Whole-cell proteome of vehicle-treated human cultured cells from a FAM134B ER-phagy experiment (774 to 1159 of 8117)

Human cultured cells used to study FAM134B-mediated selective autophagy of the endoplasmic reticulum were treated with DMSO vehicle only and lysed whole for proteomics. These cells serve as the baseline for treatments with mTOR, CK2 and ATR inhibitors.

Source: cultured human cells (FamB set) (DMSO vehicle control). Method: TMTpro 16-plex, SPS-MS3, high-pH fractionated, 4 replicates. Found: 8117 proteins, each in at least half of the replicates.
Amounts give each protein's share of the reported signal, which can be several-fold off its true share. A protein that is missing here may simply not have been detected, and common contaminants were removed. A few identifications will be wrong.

CDK1 (Cyclin-dependent kinase 1): 0.03%; NUP155 (Nuclear pore complex protein Nup155): 0.03%; NPLOC4 (Nuclear protein localization protein 4 homolog): 0.03%; EIF4A3 (Eukaryotic initiation factor 4A-III): 0.03%; ASCC3 (Activating signal cointegrator 1 complex subunit 3): 0.03%; PALLD (Palladin): 0.03%; NSD2 (Histone-lysine N-methyltransferase NSD2): 0.03%; CNN2 (Calponin-2): 0.03%; TARDBP (TAR DNA-binding protein 43): 0.03%.
ZC3H15 (Zinc finger CCCH domain-containing protein 15): 0.03%; CUX1 (Homeobox protein cut-like 1): 0.03%; GLUD1 (Glutamate dehydrogenase 1, mitochondrial): 0.03%; RBM26 (RNA-binding protein 26): 0.03%; ATP5PB (ATP synthase peripheral stalk subunit b, mitochondrial): 0.03%; PLEKHA5 (Pleckstrin homology domain-containing family A member 5): 0.03%; ZC3H11A (Zinc finger CCCH domain-containing protein 11A): 0.03%; SEPTIN11 (Septin-11): 0.03%; TRIM25 (E3 ubiquitin/ISG15 ligase TRIM25): 0.03%.
WAPL (Wings apart-like protein homolog): 0.029%; GSTP1 (Glutathione S-transferase P): 0.029%; GPHN (Gephyrin): 0.029%; SMU1 (WD40 repeat-containing protein SMU1): 0.029%; ACO1 (Cytoplasmic aconitate hydratase): 0.029%; ATXN2L (Ataxin-2-like protein): 0.029%; ALCAM (CD166 antigen): 0.029%; NUP153 (Nuclear pore complex protein Nup153): 0.029%; TMEM214 (Transmembrane protein 214): 0.029%.
CTPS1 (CTP synthase 1): 0.029%; CHD8 (Chromodomain-helicase-DNA-binding protein 8): 0.029%; MAPK1 (Mitogen-activated protein kinase 1): 0.029%; CACYBP (Calcyclin-binding protein): 0.029%; PPFIBP1 (Liprin-beta-1): 0.029%; PDAP1 (28 kDa heat- and acid-stable phosphoprotein): 0.029%; UBAP2L (Ubiquitin-associated protein 2-like): 0.029%; RPL31 (Large ribosomal subunit protein eL31): 0.029%; PSME1 (Proteasome activator complex subunit 1): 0.029%.
GNAI2 (Guanine nucleotide-binding protein G(i) subunit alpha-2): 0.029%; IK (Protein Red): 0.029%; CLPX (ATP-dependent clpX-like chaperone, mitochondrial): 0.029%; SDHA (Succinate dehydrogenase [ubiquinone] flavoprotein subunit, mitochondrial): 0.029%; CTNNB1 (Catenin beta-1): 0.029%; DNTTIP2 (Deoxynucleotidyltransferase terminal-interacting protein 2): 0.029%; HLTF (Helicase-like transcription factor): 0.029%; ELAC2 (Zinc phosphodiesterase ELAC protein 2): 0.029%; TXNDC5 (Thioredoxin domain-containing protein 5): 0.029%.
KIF14 (Kinesin-like protein KIF14): 0.029%; PSMA5 (Proteasome subunit alpha type-5): 0.029%; SRSF4 (Serine/arginine-rich splicing factor 4): 0.029%; NUP188 (Nucleoporin NUP188): 0.029%; MIA3 (Transport and Golgi organization protein 1 homolog): 0.029%; EIF3G (Eukaryotic translation initiation factor 3 subunit G): 0.029%; DYNC1LI1 (Cytoplasmic dynein 1 light intermediate chain 1): 0.029%; ACAD9 (Complex I assembly factor ACAD9, mitochondrial): 0.029%; ALYREF (THO complex subunit 4): 0.029%.
HSD17B10 (3-hydroxyacyl-CoA dehydrogenase type-2): 0.029%; OGT (UDP-N-acetylglucosamine--peptide N-acetylglucosaminyltransferase 110 kDa subunit): 0.029%; CTNNBL1 (Beta-catenin-like protein 1): 0.029%; EIF3J (Eukaryotic translation initiation factor 3 subunit J): 0.029%; FEN1 (Flap endonuclease 1): 0.029%; NXF1 (Nuclear RNA export factor 1): 0.029%; ATP5PD (ATP synthase peripheral stalk subunit d, mitochondrial): 0.029%; RNMT (mRNA cap guanine-N(7) methyltransferase): 0.029%; STOML2 (Stomatin-like protein 2, mitochondrial): 0.029%.
USP39 (Ubiquitin carboxyl-terminal hydrolase 39): 0.029%; IDE (Insulin-degrading enzyme): 0.029%; AGPS (Alkyldihydroxyacetonephosphate synthase, peroxisomal): 0.029%; WNK1 (Serine/threonine-protein kinase WNK1): 0.029%; PGM1 (Phosphoglucomutase-1): 0.029%; CSTF2 (Cleavage stimulation factor subunit 2): 0.029%; PLXNA1 (Plexin-A1): 0.029%; KDM1A (Lysine-specific histone demethylase 1A): 0.029%; ZC3H18 (Zinc finger CCCH domain-containing protein 18): 0.028%.
UHRF1 (E3 ubiquitin-protein ligase UHRF1): 0.028%; CSTF3 (Cleavage stimulation factor subunit 3): 0.028%; TENM3 (Teneurin-3): 0.028%; RBBP4 (Histone-binding protein RBBP4): 0.028%; SFXN1 (Sideroflexin-1): 0.028%; DHX37 (Probable ATP-dependent RNA helicase DHX37): 0.028%; PTPN23 (Tyrosine-protein phosphatase non-receptor type 23): 0.028%; SWAP70 (Switch-associated protein 70): 0.028%; IPO4 (Importin-4): 0.028%.
MOV10 (Helicase MOV-10): 0.028%; USP24 (Ubiquitin carboxyl-terminal hydrolase 24): 0.028%; ILK (Scaffold protein ILK): 0.028%; WBP11 (WW domain-binding protein 11): 0.028%; HARS1 (Histidine--tRNA ligase, cytoplasmic): 0.028%; USP36 (Ubiquitin carboxyl-terminal hydrolase 36): 0.028%; AK2 (Adenylate kinase 2, mitochondrial): 0.028%; CPSF6 (Cleavage and polyadenylation specificity factor subunit 6): 0.028%; SRPRB (Signal recognition particle receptor subunit beta): 0.028%.
RHOA (Transforming protein RhoA): 0.028%; EIF3F (Eukaryotic translation initiation factor 3 subunit F): 0.028%; POLD1 (DNA polymerase delta catalytic subunit): 0.028%; OXCT1 (Succinyl-CoA:3-ketoacid coenzyme A transferase 1, mitochondrial): 0.028%; DOCK7 (Dedicator of cytokinesis protein 7): 0.028%; PFAS (Phosphoribosylformylglycinamidine synthase): 0.028%; CENPE (Centromere-associated protein E): 0.028%; PARD3 (Partitioning defective 3 homolog): 0.028%; XAB2 (Pre-mRNA-splicing factor SYF1): 0.028%.
CHD1 (Chromodomain-helicase-DNA-binding protein 1): 0.028%; TTF2 (Transcription termination factor 2): 0.028%; DKC1 (H/ACA ribonucleoprotein complex subunit DKC1): 0.028%; NIPBL (Nipped-B-like protein): 0.028%; DNAJC8 (DnaJ homolog subfamily C member 8): 0.028%; CTCF (Transcriptional repressor CTCF): 0.028%; UBA2 (SUMO-activating enzyme subunit 2): 0.028%; SHCBP1 (SHC SH2 domain-binding protein 1): 0.028%; ADSL (Adenylosuccinate lyase): 0.027%.
PDHA1 (Pyruvate dehydrogenase E1 component subunit alpha, somatic form, mitochondrial): 0.027%; BAIAP2L1 (BAR/IMD domain-containing adapter protein 2-like 1): 0.027%; TAOK1 (Serine/threonine-protein kinase TAO1): 0.027%; ZMYM3 (Zinc finger MYM-type protein 3): 0.027%; AFG2A (ATPase family gene 2 protein homolog A): 0.027%; RACGAP1 (Rac GTPase-activating protein 1): 0.027%; PSME3 (Proteasome activator complex subunit 3): 0.027%; GNL2 (Nucleolar GTP-binding protein 2): 0.027%; NOC2L (Nucleolar complex protein 2 homolog): 0.027%.
CELF1 (CUGBP Elav-like family member 1): 0.027%; PCM1 (Pericentriolar material 1 protein): 0.027%; MRPS27 (Small ribosomal subunit protein mS27): 0.027%; SNRPD2 (Small nuclear ribonucleoprotein Sm D2): 0.027%; RAC1 (Ras-related C3 botulinum toxin substrate 1): 0.027%; TYMS (Thymidylate synthase): 0.027%; PPP1CB (Serine/threonine-protein phosphatase PP1-beta catalytic subunit): 0.027%; EBNA1BP2 (Probable rRNA-processing protein EBP2): 0.027%; RCC2 (Protein RCC2): 0.027%.
DLGAP5 (Disks large-associated protein 5): 0.027%; CLINT1 (Clathrin interactor 1): 0.027%; UNC45A (Protein unc-45 homolog A): 0.027%; PWP2 (Periodic tryptophan protein 2 homolog): 0.027%; LRPAP1 (Alpha-2-macroglobulin receptor-associated protein): 0.027%; ASPH (Aspartyl/asparaginyl beta-hydroxylase): 0.027%; LIG1 (DNA ligase 1): 0.027%; TUBB (Tubulin beta chain): 0.027%; HSDL2 (Hydroxysteroid dehydrogenase-like protein 2): 0.027%.
PKN2 (Serine/threonine-protein kinase N2): 0.027%; SEC63 (Translocation protein SEC63 homolog): 0.027%; THOC1 (THO complex subunit 1): 0.027%; EML4 (Echinoderm microtubule-associated protein-like 4): 0.027%; FANCD2 (Fanconi anemia group D2 protein): 0.027%; SCP2 (Sterol carrier protein 2): 0.027%; ZMPSTE24 (CAAX prenyl protease 1 homolog): 0.027%; ZC3HAV1 (Zinc finger CCCH-type antiviral protein 1): 0.027%; PBK (Lymphokine-activated killer T-cell-originated protein kinase): 0.027%.
AGO2 (Protein argonaute-2): 0.027%; UFL1 (E3 UFM1-protein ligase 1): 0.027%; CYRIB (CYFIP-related Rac1 interactor B): 0.027%; HIP1 (Huntingtin-interacting protein 1): 0.027%; RRP1B (Ribosomal RNA processing protein 1 homolog B): 0.027%; RPL32 (Large ribosomal subunit protein eL32): 0.027%; RPLP2 (Large ribosomal subunit protein P2): 0.027%; ERCC6L (DNA excision repair protein ERCC-6-like): 0.027%; RHOT2 (Mitochondrial Rho GTPase 2): 0.027%.
MPRIP (Myosin phosphatase Rho-interacting protein): 0.027%; SLC25A3 (Solute carrier family 25 member 3): 0.027%; MAD1L1 (Mitotic spindle assembly checkpoint protein MAD1): 0.027%; SPAG5 (Sperm-associated antigen 5): 0.027%; GPKOW (G-patch domain and KOW motifs-containing protein): 0.027%; ZNF185 (Zinc finger protein 185): 0.026%; APEX1 (DNA repair nuclease/redox regulator APEX1): 0.026%; LIG3 (DNA ligase 3): 0.026%; H1-1 (Histone H1.1): 0.026%.
DCTN2 (Dynactin subunit 2): 0.026%; RBM17 (Splicing factor 45): 0.026%; DNAJB1 (DnaJ homolog subfamily B member 1): 0.026%; VBP1 (Prefoldin subunit 3): 0.026%; MYH14 (Myosin-14): 0.026%; LAS1L (Ribosomal biogenesis protein LAS1L): 0.026%; SKIC3 (Superkiller complex protein 3): 0.026%; MRPS9 (Small ribosomal subunit protein uS9m): 0.026%; LUC7L2 (Putative RNA-binding protein Luc7-like 2): 0.026%.
CALU (Calumenin): 0.026%; FKBP10 (Peptidyl-prolyl cis-trans isomerase FKBP10): 0.026%; PPP1R10 (Serine/threonine-protein phosphatase 1 regulatory subunit 10): 0.026%; RPS5 (Small ribosomal subunit protein uS7): 0.026%; GOT1 (Aspartate aminotransferase, cytoplasmic): 0.026%; NDUFA9 (NADH dehydrogenase [ubiquinone] 1 alpha subcomplex subunit 9, mitochondrial): 0.026%; SEC31A (Protein transport protein Sec31A): 0.026%; SART3 (Spliceosome associated factor 3, U4/U6 recycling protein): 0.026%; NUCB2 (Nucleobindin-2): 0.026%.
PLIN3 (Perilipin-3): 0.026%; HNRNPAB (Heterogeneous nuclear ribonucleoprotein A/B): 0.026%; RBM19 (Probable RNA-binding protein 19): 0.026%; EHBP1L1 (EH domain-binding protein 1-like protein 1): 0.026%; LAMC1 (Laminin subunit gamma-1): 0.026%; PRP4K (Serine/threonine-protein kinase PRP4 homolog): 0.026%; PPID (Peptidyl-prolyl cis-trans isomerase D): 0.026%; CALB2 (Calretinin): 0.026%; POLA1 (DNA polymerase alpha catalytic subunit): 0.026%.
NUP54 (Nucleoporin p54): 0.026%; FDFT1 (Squalene synthase): 0.026%; GSTO1 (Glutathione S-transferase omega-1): 0.026%; CBX5 (Chromobox protein homolog 5): 0.026%; MAP7D1 (MAP7 domain-containing protein 1): 0.026%; RPL34 (Large ribosomal subunit protein eL34): 0.026%; PFKM (ATP-dependent 6-phosphofructokinase, muscle type): 0.026%; MYO9B (Unconventional myosin-IXb): 0.026%; MOGS (Mannosyl-oligosaccharide glucosidase): 0.026%.
AIMP1 (Aminoacyl tRNA synthase complex-interacting multifunctional protein 1): 0.026%; STT3A (Dolichyl-diphosphooligosaccharide--protein glycosyltransferase subunit STT3A): 0.026%; KIF15 (Kinesin-like protein KIF15): 0.026%; VDAC3 (Non-selective voltage-gated ion channel VDAC3): 0.026%; PSMD14 (26S proteasome non-ATPase regulatory subunit 14): 0.026%; LUC7L3 (Luc7-like protein 3): 0.026%; PRMT5 (Protein arginine N-methyltransferase 5): 0.026%; AIFM1 (Apoptosis-inducing factor 1, mitochondrial): 0.026%; ERO1A (ERO1-like protein alpha): 0.026%.
MT1E (Metallothionein-1E): 0.026%; OAT (Ornithine aminotransferase, mitochondrial): 0.026%; CTSD (Cathepsin D): 0.026%; TPT1 (Translationally-controlled tumor protein): 0.026%; EDC4 (Enhancer of mRNA-decapping protein 4): 0.026%; PSMD4 (26S proteasome non-ATPase regulatory subunit 4): 0.026%; LMAN1 (Protein ERGIC-53): 0.026%; FLOT2 (Flotillin-2): 0.026%; AMPD2 (AMP deaminase 2): 0.026%.
DCAF1 (DDB1- and CUL4-associated factor 1): 0.025%; DNAAF5 (Dynein axonemal assembly factor 5): 0.025%; MTDH (Protein LYRIC): 0.025%; CPNE3 (Copine-3): 0.025%; SAE1 (SUMO-activating enzyme subunit 1): 0.025%; VWA8 (von Willebrand factor A domain-containing protein 8): 0.025%; VPS13A (Intermembrane lipid transfer protein VPS13A): 0.025%; GRPEL1 (GrpE protein homolog 1, mitochondrial): 0.025%; ZMYM4 (Zinc finger MYM-type protein 4): 0.025%.
SLC25A24 (Mitochondrial adenyl nucleotide antiporter SLC25A24): 0.025%; NAA25 (N-alpha-acetyltransferase 25, NatB auxiliary subunit): 0.025%; CREBBP (CREB-binding protein): 0.025%; RAB3GAP2 (Rab3 GTPase-activating protein non-catalytic subunit): 0.025%; GNL3 (Guanine nucleotide-binding protein-like 3): 0.025%; MLEC (Malectin): 0.025%; SRP9 (Signal recognition particle 9 kDa protein): 0.025%; PRPF19 (Pre-mRNA-processing factor 19): 0.025%; ASNS (Asparagine synthetase [glutamine-hydrolyzing]): 0.025%.
WDR36 (WD repeat-containing protein 36): 0.025%; PDHB (Pyruvate dehydrogenase E1 component subunit beta, mitochondrial): 0.025%; CSPG4 (Chondroitin sulfate proteoglycan 4): 0.025%; AKR1A1 (Aldo-keto reductase family 1 member A1): 0.025%; SF1 (Splicing factor 1): 0.025%; ATP6V1C1 (V-type proton ATPase subunit C 1): 0.025%; PRPF3 (U4/U6 small nuclear ribonucleoprotein Prp3): 0.025%; NAPG (Gamma-soluble NSF attachment protein): 0.025%; SAR1A (Small COPII coat GTPase SAR1A): 0.025%.
DNM1 (Dynamin-1): 0.025%; RPL28 (Large ribosomal subunit protein eL28): 0.025%; MICAL3 ([F-actin]-monooxygenase MICAL3): 0.025%; RPS23 (Small ribosomal subunit protein uS12): 0.025%; POLDIP3 (Polymerase delta-interacting protein 3): 0.025%; UAP1 (UDP-N-acetylhexosamine pyrophosphorylase): 0.025%; APEH (Acylamino-acid-releasing enzyme): 0.025%; HNRNPH3 (Heterogeneous nuclear ribonucleoprotein H3): 0.025%; RPL18 (Large ribosomal subunit protein eL18): 0.025%.
ACAA2 (3-ketoacyl-CoA thiolase, mitochondrial): 0.025%; NOL8 (Nucleolar protein 8): 0.025%; ENAH (Protein enabled homolog): 0.025%; BAG3 (BAG family molecular chaperone regulator 3): 0.025%; PGRMC1 (Membrane-associated progesterone receptor component 1): 0.025%; BAG2 (BAG family molecular chaperone regulator 2): 0.025%; SUCLA2 (Succinate--CoA ligase [ADP-forming] subunit beta, mitochondrial): 0.025%; GOLGA3 (Golgin subfamily A member 3): 0.025%; EIF3M (Eukaryotic translation initiation factor 3 subunit M): 0.025%.
MAPRE1 (Microtubule-associated protein RP/EB family member 1): 0.025%; MRPS5 (Small ribosomal subunit protein uS5m): 0.025%; PRPF4 (U4/U6 small nuclear ribonucleoprotein Prp4): 0.025%; PSMA7 (Proteasome subunit alpha type-7): 0.025%; YBX3 (Y-box-binding protein 3): 0.025%; TMPO (Lamina-associated polypeptide 2, isoform alpha): 0.025%; FAM120A (Constitutive coactivator of PPAR-gamma-like protein 1): 0.025%; AP1M1 (AP-1 complex subunit mu-1): 0.025%; WDR33 (pre-mRNA 3' end processing protein WDR33): 0.024%.
INCENP (Inner centromere protein): 0.024%; AGL (Glycogen debranching enzyme): 0.024%; RRP1 (Ribosomal RNA processing protein 1 homolog A): 0.024%; MPHOSPH10 (U3 small nucleolar ribonucleoprotein protein MPP10): 0.024%; ATP5PO (ATP synthase peripheral stalk subunit OSCP, mitochondrial): 0.024%; SEC23IP (SEC23-interacting protein): 0.024%; INTS1 (Integrator complex subunit 1): 0.024%; MRE11 (Double-strand break repair protein MRE11): 0.024%; CDCA2 (Cell division cycle-associated protein 2): 0.024%.
DPP3 (Dipeptidyl peptidase 3): 0.024%; PDLIM7 (PDZ and LIM domain protein 7): 0.024%; UPF2 (Regulator of nonsense transcripts 2): 0.024%; GSR (Glutathione reductase, mitochondrial): 0.024%; ECHS1 (Enoyl-CoA hydratase, mitochondrial): 0.024%; WDR43 (WD repeat-containing protein 43): 0.024%; SIPA1L1 (Signal-induced proliferation-associated 1-like protein 1): 0.024%; KIF2A (Kinesin-like protein KIF2A): 0.024%; DRG1 (Developmentally-regulated GTP-binding protein 1): 0.024%.
GLRX3 (Glutaredoxin-3): 0.024%; RBM22 (Pre-mRNA-splicing factor RBM22): 0.024%; GTF3C4 (General transcription factor 3C polypeptide 4): 0.024%; CDC42 (Cell division control protein 42 homolog): 0.024%; RPS8 (Small ribosomal subunit protein eS8): 0.024%; CBX1 (Chromobox protein homolog 1): 0.024%; DNAJC9 (DnaJ homolog subfamily C member 9): 0.024%; HDGFL2 (Hepatoma-derived growth factor-related protein 2): 0.024%; CTTN (Src substrate cortactin): 0.024%.
COLGALT1 (Procollagen galactosyltransferase 1): 0.024%; TNS3 (Tensin-3): 0.024%; UBE4B (Ubiquitin conjugation factor E4 B): 0.024%; CTR9 (RNA polymerase-associated protein CTR9 homolog): 0.024%; RTRAF (RNA transcription, translation and transport factor protein): 0.024%; AIMP2 (Aminoacyl tRNA synthase complex-interacting multifunctional protein 2): 0.024%; MAGOH (Protein mago nashi homolog): 0.024%; EMC1 (ER membrane protein complex subunit 1): 0.024%; TCEA1 (Transcription elongation factor A protein 1): 0.024%.
PMPCA (Mitochondrial-processing peptidase subunit alpha): 0.024%; GOLGA2 (Golgin subfamily A member 2): 0.024%; SLC12A4 (Solute carrier family 12 member 4): 0.024%; WDR75 (WD repeat-containing protein 75): 0.024%; CUL5 (Cullin-5): 0.024%; PCID2 (PCI domain-containing protein 2): 0.024%; KMT2A (Histone-lysine N-methyltransferase 2A): 0.024%; STAT3 (Signal transducer and activator of transcription 3): 0.024%; MISP (Mitotic interactor and substrate of PLK1): 0.024%.
PDPR (Pyruvate dehydrogenase phosphatase regulatory subunit, mitochondrial): 0.024%; UBAP2 (Ubiquitin-associated protein 2): 0.024%; DDX47 (Probable ATP-dependent RNA helicase DDX47): 0.024%; COPS3 (COP9 signalosome complex subunit 3): 0.024%; EIF2D (Eukaryotic translation initiation factor 2D): 0.024%; NMT1 (Glycylpeptide N-tetradecanoyltransferase 1): 0.024%; ITGA3 (Integrin alpha-3): 0.024%; BTF3 (Transcription factor BTF3): 0.024%; TMED10 (Transmembrane emp24 domain-containing protein 10): 0.024%.
ALDH2 (Aldehyde dehydrogenase, mitochondrial): 0.024%; HMOX2 (Heme oxygenase 2): 0.024%; EXOC4 (Exocyst complex component 4): 0.024%; MYL12B (Myosin regulatory light chain 12B): 0.024%; NUF2 (Kinetochore protein Nuf2): 0.024%; CLIC1 (Chloride intracellular channel protein 1): 0.024%; ZC3H13 (Zinc finger CCCH domain-containing protein 13): 0.024%; RFC3 (Replication factor C subunit 3): 0.024%; SMS (Spermine synthase): 0.024%.
NSFL1C (NSFL1 cofactor p47): 0.024%; PAPSS1 (Bifunctional 3'-phosphoadenosine 5'-phosphosulfate synthase 1): 0.024%; ERAP1 (Endoplasmic reticulum aminopeptidase 1): 0.024%; UTP15 (U3 small nucleolar RNA-associated protein 15 homolog): 0.024%; TOR1AIP1 (Torsin-1A-interacting protein 1): 0.023%; EEF1B2 (Elongation factor 1-beta): 0.023%; NACA (Nascent polypeptide-associated complex subunit alpha, muscle-specific form): 0.023%; EPS15L1 (Epidermal growth factor receptor substrate 15-like 1): 0.023%; CCDC47 (PAT complex subunit CCDC47): 0.023%.
RPS15 (Small ribosomal subunit protein uS19): 0.023%; BRD4 (Bromodomain-containing protein 4): 0.023%; RPS19 (Small ribosomal subunit protein eS19): 0.023%; H1-0 (Histone H1.0): 0.023%; SGTA (Small glutamine-rich tetratricopeptide repeat-containing protein alpha): 0.023%; RPL15 (Large ribosomal subunit protein eL15): 0.023%; NAP1L4 (Nucleosome assembly protein 1-like 4): 0.023%; ADH5 (Alcohol dehydrogenase class-3): 0.023%; RPL35A (Large ribosomal subunit protein eL33): 0.023%.
RBM12B (RNA-binding protein 12B): 0.023%; VRK1 (Serine/threonine-protein kinase VRK1): 0.023%; PSME4 (Proteasome activator complex subunit 4): 0.023%; DDX54 (ATP-dependent RNA helicase DDX54): 0.023%; ADRM1 (Proteasomal ubiquitin receptor ADRM1): 0.023%; PARK7 (Parkinson disease protein 7): 0.023%; GPATCH4 (G patch domain-containing protein 4): 0.023%; BAZ1A (Bromodomain adjacent to zinc finger domain protein 1A): 0.023%; UNC13D (Protein unc-13 homolog D): 0.023%.
TRMT5 (tRNA (guanine(37)-N(1))-methyltransferase): 0.023%; RAB34 (Ras-related protein Rab-34): 0.023%; PPAT (Amidophosphoribosyltransferase): 0.023%; CDK11B (Cyclin-dependent kinase 11B): 0.023%; SEC23A (Protein transport protein Sec23A): 0.023%; DHX16 (Pre-mRNA-splicing factor ATP-dependent RNA helicase DHX16): 0.023%; MON2 (Protein MON2 homolog): 0.023%; BUB1B (Mitotic checkpoint serine/threonine-protein kinase BUB1 beta): 0.023%; MCAM (Cell surface glycoprotein MUC18): 0.023%.
NOP14 (Nucleolar protein 14): 0.023%; NEMF (Ribosome quality control complex subunit NEMF): 0.023%; CDC42BPB (Serine/threonine-protein kinase MRCK beta): 0.023%; RCC1 (Regulator of chromosome condensation): 0.023%; RPS15A (Small ribosomal subunit protein uS8): 0.023%; RPS24 (Small ribosomal subunit protein eS24): 0.023%; BRIX1 (Ribosome biogenesis protein BRX1 homolog): 0.023%; EIF2B3 (Translation initiation factor eIF2B subunit gamma): 0.023%; SBDS (Ribosome maturation protein SBDS): 0.023%.
MYEF2 (Myelin expression factor 2): 0.023%; ARHGDIA (Rho GDP-dissociation inhibitor 1): 0.023%; SNX6 (Sorting nexin-6): 0.023%; HM13 (Signal peptide peptidase): 0.023%; EXOC7 (Exocyst complex component 7): 0.023%; DDX56 (Probable ATP-dependent RNA helicase DDX56): 0.023%; ACADM (Medium-chain specific acyl-CoA dehydrogenase, mitochondrial): 0.023%; CHERP (Calcium homeostasis endoplasmic reticulum protein): 0.023%.